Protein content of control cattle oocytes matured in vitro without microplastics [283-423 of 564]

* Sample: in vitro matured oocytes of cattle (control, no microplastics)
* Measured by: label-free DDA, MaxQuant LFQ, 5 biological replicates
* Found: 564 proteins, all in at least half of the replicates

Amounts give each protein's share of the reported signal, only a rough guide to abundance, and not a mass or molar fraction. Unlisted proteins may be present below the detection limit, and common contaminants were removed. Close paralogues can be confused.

{"rank": 283, "gene": "RPL7A", "protein name": "Large ribosomal subunit protein eL8", "amount (ppm)": 150, "seen in": "5/5"}
{"rank": 284, "gene": "DHX9", "protein name": "ATP-dependent RNA helicase A", "amount (ppm)": 150, "seen in": "4/5"}
{"rank": 285, "gene": "ALDH1A1", "protein name": "Aldehyde dehydrogenase 1A1", "amount (ppm)": 140, "seen in": "5/5"}
{"rank": 286, "gene": "RPL3", "protein name": "Large ribosomal subunit protein uL3", "amount (ppm)": 140, "seen in": "4/5"}
{"rank": 287, "gene": "KHDRBS1", "protein name": "KH RNA binding domain containing, signal transduction associated 1", "amount (ppm)": 140, "seen in": "5/5"}
{"rank": 288, "gene": "RPL13", "protein name": "Large ribosomal subunit protein eL13", "amount (ppm)": 140, "seen in": "5/5"}
{"rank": 289, "gene": "DDX17", "protein name": "RNA helicase", "amount (ppm)": 140, "seen in": "5/5"}
{"rank": 290, "gene": "TXN", "protein name": "Thioredoxin", "amount (ppm)": 140, "seen in": "5/5"}
{"rank": 291, "gene": "ITGA2", "protein name": "Integrin alpha-2", "amount (ppm)": 140, "seen in": "5/5"}
{"rank": 292, "gene": "SERBP1", "protein name": "SERPINE1 mRNA binding protein 1", "amount (ppm)": 140, "seen in": "3/5"}
{"rank": 293, "gene": "AK2", "protein name": "Adenylate kinase 2, mitochondrial", "amount (ppm)": 140, "seen in": "5/5"}
{"rank": 294, "gene": "RPLP2", "protein name": "Large ribosomal subunit protein P2", "amount (ppm)": 140, "seen in": "4/5"}
{"rank": 295, "gene": "RPL7", "protein name": "Large ribosomal subunit protein uL30", "amount (ppm)": 130, "seen in": "5/5"}
{"rank": 296, "gene": "PHGDH", "protein name": "D-3-phosphoglycerate dehydrogenase", "amount (ppm)": 130, "seen in": "4/5"}
{"rank": 297, "gene": "DYNC1I2", "protein name": "Cytoplasmic dynein 1 intermediate chain 2", "amount (ppm)": 130, "seen in": "5/5"}
{"rank": 298, "gene": "RPS6", "protein name": "Small ribosomal subunit protein eS6", "amount (ppm)": 130, "seen in": "5/5"}
{"rank": 299, "gene": "RPL6", "protein name": "Large ribosomal subunit protein eL6", "amount (ppm)": 130, "seen in": "5/5"}
{"rank": 300, "gene": "NONO", "protein name": "Non-POU domain containing octamer binding", "amount (ppm)": 130, "seen in": "5/5"}
{"rank": 301, "gene": "HNRNPL", "protein name": "Heteroous nuclear ribonucleoprotein L", "amount (ppm)": 130, "seen in": "5/5"}
{"rank": 302, "gene": "SUCLG1", "protein name": "Succinate--CoA ligase [ADP/GDP-forming] subunit alpha, mitochondrial", "amount (ppm)": 130, "seen in": "4/5"}
{"rank": 303, "gene": "RPL8", "protein name": "Large ribosomal subunit protein uL2", "amount (ppm)": 130, "seen in": "5/5"}
{"rank": 304, "gene": "RPS11", "protein name": "Small ribosomal subunit protein uS17", "amount (ppm)": 130, "seen in": "4/5"}
{"rank": 305, "gene": "KGD4", "protein name": "Alpha-ketoglutarate dehydrogenase component 4", "amount (ppm)": 130, "seen in": "4/5"}
{"rank": 306, "gene": "NIPSNAP2", "protein name": "Glioblastoma amplified sequence", "amount (ppm)": 130, "seen in": "5/5"}
{"rank": 307, "gene": "LMNB1", "protein name": "Lamin B1", "amount (ppm)": 130, "seen in": "5/5"}
{"rank": 308, "gene": "ERH", "protein name": "Enhancer of rudimentary homolog", "amount (ppm)": 130, "seen in": "4/5"}
{"rank": 309, "gene": "DNAH8", "protein name": "Dynein axonemal heavy chain 8", "amount (ppm)": 130, "seen in": "4/5"}
{"rank": 310, "gene": "ATOX1", "protein name": "Copper transport protein ATOX1", "amount (ppm)": 130, "seen in": "4/5"}
{"rank": 311, "gene": "SHMT2", "protein name": "Serine hydroxymethyltransferase, mitochondrial", "amount (ppm)": 130, "seen in": "3/5"}
{"rank": 312, "gene": "HEBP1", "protein name": "Heme-binding protein 1", "amount (ppm)": 120, "seen in": "3/5"}
{"rank": 313, "gene": "PPP2R1A", "protein name": "Serine/threonine-protein phosphatase 2A 65 kDa regulatory subunit A alpha isoform", "amount (ppm)": 120, "seen in": "5/5"}
{"rank": 314, "gene": "H1-10", "protein name": "H1.10 linker histone", "amount (ppm)": 120, "seen in": "5/5"}
{"rank": 315, "gene": "SMS", "protein name": "Spermine synthase", "amount (ppm)": 120, "seen in": "5/5"}
{"rank": 316, "gene": "ETFB", "protein name": "Electron transfer flavoprotein subunit beta", "amount (ppm)": 120, "seen in": "5/5"}
{"rank": 317, "gene": "MSN", "protein name": "Moesin", "amount (ppm)": 120, "seen in": "5/5"}
{"rank": 318, "gene": "VDAC3", "protein name": "Non-selective voltage-gated ion channel VDAC3", "amount (ppm)": 120, "seen in": "4/5"}
{"rank": 319, "gene": "HK2", "protein name": "Hexokinase", "amount (ppm)": 110, "seen in": "5/5"}
{"rank": 320, "gene": "RPS27", "protein name": "Small ribosomal subunit protein eS27", "amount (ppm)": 110, "seen in": "4/5"}
{"rank": 321, "gene": "CD5L", "protein name": "CD5 molecule like", "amount (ppm)": 110, "seen in": "5/5"}
{"rank": 322, "gene": "LAMP2", "protein name": "Lysosomal-associated membrane protein 2", "amount (ppm)": 110, "seen in": "4/5"}
{"rank": 323, "gene": "YWHAH", "protein name": "14-3-3 protein eta", "amount (ppm)": 110, "seen in": "4/5"}
{"rank": 324, "gene": "ADA", "protein name": "Adenosine deaminase", "amount (ppm)": 110, "seen in": "5/5"}
{"rank": 325, "gene": "ACTR3", "protein name": "Actin-related protein 3", "amount (ppm)": 110, "seen in": "5/5"}
{"rank": 326, "gene": "RAB5B", "protein name": "RAB5B, member RAS onco family", "amount (ppm)": 110, "seen in": "5/5"}
{"rank": 327, "gene": "RPL29", "protein name": "Large ribosomal subunit protein eL29", "amount (ppm)": 110, "seen in": "5/5"}
{"rank": 328, "gene": "RPSA", "protein name": "Small ribosomal subunit protein uS2", "amount (ppm)": 110, "seen in": "5/5"}
{"rank": 329, "gene": "RPL12", "protein name": "Large ribosomal subunit protein uL11", "amount (ppm)": 110, "seen in": "5/5"}
{"rank": 330, "gene": "HADH", "protein name": "Hydroxyacyl-CoA dehydrogenase", "amount (ppm)": 110, "seen in": "5/5"}
{"rank": 331, "gene": "P4HA1", "protein name": "Procollagen-proline 4-dioxygenase", "amount (ppm)": 110, "seen in": "5/5"}
{"rank": 332, "gene": "TMED9", "protein name": "Transmembrane emp24 domain-containing protein 9", "amount (ppm)": 110, "seen in": "5/5"}
{"rank": 333, "gene": "PFKL", "protein name": "ATP-dependent 6-phosphofructokinase, liver type", "amount (ppm)": 110, "seen in": "5/5"}
{"rank": 334, "gene": "SLC25A3", "protein name": "Solute carrier family 25 member 3", "amount (ppm)": 110, "seen in": "4/5"}
{"rank": 335, "gene": "ATIC", "protein name": "Bifunctional purine biosynthesis protein ATIC", "amount (ppm)": 110, "seen in": "4/5"}
{"rank": 336, "gene": "UQCRC2", "protein name": "Cytochrome b-c1 complex subunit 2, mitochondrial", "amount (ppm)": 110, "seen in": "5/5"}
{"rank": 337, "gene": "BANF1", "protein name": "Barrier-to-autointegration factor", "amount (ppm)": 110, "seen in": "3/5"}
{"rank": 338, "gene": "DDX31", "protein name": "DEAD-box helicase 31", "amount (ppm)": 110, "seen in": "5/5"}
{"rank": 339, "gene": "ERLIN2", "protein name": "Erlin-2", "amount (ppm)": 110, "seen in": "4/5"}
{"rank": 340, "gene": "PPIB", "protein name": "Peptidyl-prolyl cis-trans isomerase B", "amount (ppm)": 100, "seen in": "4/5"}
{"rank": 341, "gene": "IDH3A", "protein name": "Isocitrate dehydrogenase [NAD] subunit alpha, mitochondrial", "amount (ppm)": 100, "seen in": "5/5"}
{"rank": 342, "gene": "AKR7A2", "protein name": "Aldo-keto reductase family 7 member A2", "amount (ppm)": 100, "seen in": "5/5"}
{"rank": 343, "gene": "IMPA1", "protein name": "Inositol monophosphatase 1", "amount (ppm)": 100, "seen in": "4/5"}
{"rank": 344, "gene": "UCHL3", "protein name": "Ubiquitin carboxyl-terminal hydrolase isozyme L3", "amount (ppm)": 100, "seen in": "4/5"}
{"rank": 345, "gene": "RPL17", "protein name": "Large ribosomal subunit protein uL22", "amount (ppm)": 100, "seen in": "3/5"}
{"rank": 346, "gene": "HP1BP3", "protein name": "Heterochromatin protein 1-binding protein 3", "amount (ppm)": 100, "seen in": "4/5"}
{"rank": 347, "gene": "CALU", "protein name": "Calumenin", "amount (ppm)": 100, "seen in": "4/5"}
{"rank": 348, "gene": "H1-0", "protein name": "Histone H1.0", "amount (ppm)": 100, "seen in": "4/5"}
{"rank": 349, "gene": "REXO2", "protein name": "Oligoribonuclease, mitochondrial", "amount (ppm)": 97, "seen in": "5/5"}
{"rank": 350, "gene": "CAPZB", "protein name": "F-actin-capping protein subunit beta", "amount (ppm)": 96, "seen in": "5/5"}
{"rank": 351, "gene": "TMEM160", "protein name": "Transmembrane protein 160", "amount (ppm)": 96, "seen in": "4/5"}
{"rank": 352, "gene": "VAMP3", "protein name": "Vesicle-associated membrane protein 3", "amount (ppm)": 95, "seen in": "5/5"}
{"rank": 353, "gene": "CTTN", "protein name": "Cortactin", "amount (ppm)": 95, "seen in": "5/5"}
{"rank": 354, "gene": "ATP5PO", "protein name": "ATP synthase peripheral stalk subunit OSCP, mitochondrial", "amount (ppm)": 95, "seen in": "5/5"}
{"rank": 355, "gene": "FGA", "protein name": "Fibrinogen alpha chain", "amount (ppm)": 94, "seen in": "5/5"}
{"rank": 356, "gene": "ATP5PB", "protein name": "ATP synthase peripheral stalk subunit b, mitochondrial", "amount (ppm)": 93, "seen in": "5/5"}
{"rank": 357, "gene": "CDC37", "protein name": "Hsp90 co-chaperone Cdc37", "amount (ppm)": 93, "seen in": "4/5"}
{"rank": 358, "gene": "ARCN1", "protein name": "Coatomer subunit delta", "amount (ppm)": 92, "seen in": "5/5"}
{"rank": 359, "gene": "CTSD", "protein name": "Cathepsin D", "amount (ppm)": 92, "seen in": "4/5"}
{"rank": 360, "gene": "ATP6V1B2", "protein name": "V-type proton ATPase subunit B, brain isoform", "amount (ppm)": 92, "seen in": "5/5"}
{"rank": 361, "gene": "UQCRC1", "protein name": "Cytochrome b-c1 complex subunit 1, mitochondrial", "amount (ppm)": 92, "seen in": "5/5"}
{"rank": 362, "gene": "G6PD", "protein name": "Glucose-6-phosphate 1-dehydrogenase", "amount (ppm)": 92, "seen in": "5/5"}
{"rank": 363, "gene": "RPS19", "protein name": "Small ribosomal subunit protein eS19", "amount (ppm)": 91, "seen in": "4/5"}
{"rank": 364, "gene": "HSPA4", "protein name": "Heat shock 70 kDa protein 4", "amount (ppm)": 91, "seen in": "5/5"}
{"rank": 365, "gene": "NNT", "protein name": "NAD(P) transhydrogenase, mitochondrial", "amount (ppm)": 91, "seen in": "5/5"}
{"rank": 366, "gene": "LSM14B", "protein name": "LSM family member 14B", "amount (ppm)": 91, "seen in": "5/5"}
{"rank": 367, "gene": "YBX1", "protein name": "Y-box-binding protein 1", "amount (ppm)": 90, "seen in": "4/5"}
{"rank": 368, "gene": "EIF1AX", "protein name": "Eukaryotic translation initiation factor 4C", "amount (ppm)": 90, "seen in": "4/5"}
{"rank": 369, "gene": "CKAP5", "protein name": "Cytoskeleton associated protein 5", "amount (ppm)": 90, "seen in": "5/5"}
{"rank": 370, "gene": "STOML2", "protein name": "Stomatin-like protein 2, mitochondrial", "amount (ppm)": 90, "seen in": "5/5"}
{"rank": 371, "gene": "COX6B1", "protein name": "Cytochrome c oxidase subunit 6B1", "amount (ppm)": 90, "seen in": "4/5"}
{"rank": 372, "gene": "SLC25A24", "protein name": "Mitochondrial adenyl nucleotide antiporter SLC25A24", "amount (ppm)": 89, "seen in": "4/5"}
{"rank": 373, "gene": "ACAT2", "protein name": "Acetyl-CoA acetyltransferase 2", "amount (ppm)": 89, "seen in": "4/5"}
{"rank": 374, "gene": "ATP1B1", "protein name": "Sodium/potassium-transporting ATPase subunit beta", "amount (ppm)": 88, "seen in": "3/5"}
{"rank": 375, "gene": "PFDN1", "protein name": "Prefoldin subunit 1", "amount (ppm)": 88, "seen in": "5/5"}
{"rank": 376, "gene": "RAB11A/RAB11B", "protein name": "Ras-related protein Rab-11A", "amount (ppm)": 88, "seen in": "5/5"}
{"rank": 377, "gene": "PAICS", "protein name": "Multifunctional protein ADE2", "amount (ppm)": 88, "seen in": "5/5"}
{"rank": 378, "gene": "SH3BGRL3", "protein name": "SH3 domain-binding glutamic acid-rich-like protein 3", "amount (ppm)": 88, "seen in": "4/5"}
{"rank": 379, "gene": "ERP29", "protein name": "Endoplasmic reticulum resident protein 29", "amount (ppm)": 88, "seen in": "4/5"}
{"rank": 380, "gene": "RALB", "protein name": "Small monomeric GTPase", "amount (ppm)": 87, "seen in": "5/5"}
{"rank": 381, "gene": "ALYREF", "protein name": "THO complex subunit 4", "amount (ppm)": 86, "seen in": "4/5"}
{"rank": 382, "gene": "LOC504565", "protein name": "RING-type E3 ubiquitin transferase", "amount (ppm)": 85, "seen in": "5/5"}
{"rank": 383, "gene": "ATP6V1E1", "protein name": "V-type proton ATPase subunit E 1", "amount (ppm)": 84, "seen in": "4/5"}
{"rank": 384, "gene": "PFDN2", "protein name": "Prefoldin subunit 2", "amount (ppm)": 83, "seen in": "5/5"}
{"rank": 385, "gene": "CTSB", "protein name": "Cathepsin B", "amount (ppm)": 83, "seen in": "4/5"}
{"rank": 386, "gene": "LMNB2", "protein name": "Lamin B2", "amount (ppm)": 83, "seen in": "5/5"}
{"rank": 387, "gene": "RPL15", "protein name": "Large ribosomal subunit protein eL15", "amount (ppm)": 82, "seen in": "4/5"}
{"rank": 388, "gene": "PPID", "protein name": "Peptidyl-prolyl cis-trans isomerase D", "amount (ppm)": 82, "seen in": "5/5"}
{"rank": 389, "gene": "EIF4ENIF1", "protein name": "Eukaryotic translation initiation factor 4E nuclear import factor 1", "amount (ppm)": 81, "seen in": "4/5"}
{"rank": 390, "gene": "UBE2D3", "protein name": "Ubiquitin-conjugating enzyme E2 D3", "amount (ppm)": 81, "seen in": "3/5"}
{"rank": 391, "gene": "CIP29", "protein name": "Cytokine induced protein 29 kDa", "amount (ppm)": 80, "seen in": "5/5"}
{"rank": 392, "gene": "RNH1", "protein name": "Ribonuclease inhibitor", "amount (ppm)": 80, "seen in": "5/5"}
{"rank": 393, "gene": "STRA6", "protein name": "Receptor for retinol uptake STRA6", "amount (ppm)": 79, "seen in": "4/5"}
{"rank": 394, "gene": "MAP4", "protein name": "Microtubule-associated protein 4", "amount (ppm)": 79, "seen in": "5/5"}
{"rank": 395, "gene": "GNS", "protein name": "N-acetylglucosamine-6-sulfatase", "amount (ppm)": 79, "seen in": "4/5"}
{"rank": 396, "gene": "ATP6V1A", "protein name": "V-type proton ATPase catalytic subunit A", "amount (ppm)": 79, "seen in": "5/5"}
{"rank": 397, "gene": "ES1", "protein name": "Es1 protein", "amount (ppm)": 78, "seen in": "3/5"}
{"rank": 398, "gene": "ANXA6", "protein name": "Annexin A6", "amount (ppm)": 77, "seen in": "4/5"}
{"rank": 399, "gene": "DDOST", "protein name": "Dolichyl-diphosphooligosaccharide--protein glycosyltransferase 48 kDa subunit", "amount (ppm)": 77, "seen in": "3/5"}
{"rank": 400, "gene": "TALDO1", "protein name": "Transaldolase", "amount (ppm)": 76, "seen in": "4/5"}
{"rank": 401, "gene": "RAB2A", "protein name": "RAB2A, member RAS onco family", "amount (ppm)": 76, "seen in": "4/5"}
{"rank": 402, "gene": "CAPZA1", "protein name": "F-actin-capping protein subunit alpha-1", "amount (ppm)": 76, "seen in": "5/5"}
{"rank": 403, "gene": "RPS4", "protein name": "Small ribosomal subunit protein eS4", "amount (ppm)": 76, "seen in": "5/5"}
{"rank": 404, "gene": "RPL9", "protein name": "Large ribosomal subunit protein uL6", "amount (ppm)": 76, "seen in": "4/5"}
{"rank": 405, "gene": "DCI", "protein name": "Dodecenoyl-Coenzyme A delta isomerase (3,2 trans-enoyl-Coenzyme A isomerase)", "amount (ppm)": 76, "seen in": "5/5"}
{"rank": 406, "gene": "TBCA", "protein name": "Tubulin-specific chaperone A", "amount (ppm)": 75, "seen in": "4/5"}
{"rank": 407, "gene": "USO1", "protein name": "General vesicular transport factor p115", "amount (ppm)": 75, "seen in": "5/5"}
{"rank": 408, "gene": "RTCB", "protein name": "RNA-splicing ligase RtcB homolog", "amount (ppm)": 75, "seen in": "5/5"}
{"rank": 409, "gene": "CISD1", "protein name": "CDGSH iron-sulfur domain-containing protein 1", "amount (ppm)": 74, "seen in": "4/5"}
{"rank": 410, "gene": "IPO5", "protein name": "Importin 5", "amount (ppm)": 73, "seen in": "4/5"}
{"rank": 411, "gene": "PDCD6IP", "protein name": "Programmed cell death 6 interacting protein", "amount (ppm)": 73, "seen in": "5/5"}
{"rank": 412, "gene": "RBMX", "protein name": "RNA-binding motif protein, X chromosome", "amount (ppm)": 73, "seen in": "5/5"}
{"rank": 413, "gene": "RPS3", "protein name": "Small ribosomal subunit protein uS3", "amount (ppm)": 73, "seen in": "3/5"}
{"rank": 414, "gene": "FDXR", "protein name": "NADPH:adrenodoxin oxidoreductase, mitochondrial", "amount (ppm)": 72, "seen in": "5/5"}
{"rank": 415, "gene": "p97bcnt2", "protein name": "Bucentaur-2", "amount (ppm)": 72, "seen in": "4/5"}
{"rank": 416, "gene": "TXNDC17", "protein name": "Thioredoxin domain-containing protein 17", "amount (ppm)": 72, "seen in": "3/5"}
{"rank": 417, "gene": "COPG1", "protein name": "Coatomer subunit gamma-1", "amount (ppm)": 72, "seen in": "5/5"}
{"rank": 418, "gene": "PYCR3", "protein name": "Pyrroline-5-carboxylate reductase 3", "amount (ppm)": 71, "seen in": "4/5"}
{"rank": 419, "gene": "RAB1A", "protein name": "RAB1A, member RAS onco family", "amount (ppm)": 71, "seen in": "5/5"}
{"rank": 420, "gene": "FGB", "protein name": "Fibrinogen beta chain", "amount (ppm)": 71, "seen in": "3/5"}
{"rank": 421, "gene": "COPA", "protein name": "Coatomer subunit alpha", "amount (ppm)": 71, "seen in": "3/5"}
{"rank": 422, "gene": "SHOC2", "protein name": "Leucine-rich repeat protein SHOC-2", "amount (ppm)": 70, "seen in": "4/5"}
{"rank": 423, "gene": "RPS2", "protein name": "Small ribosomal subunit protein uS5", "amount (ppm)": 70, "seen in": "3/5"}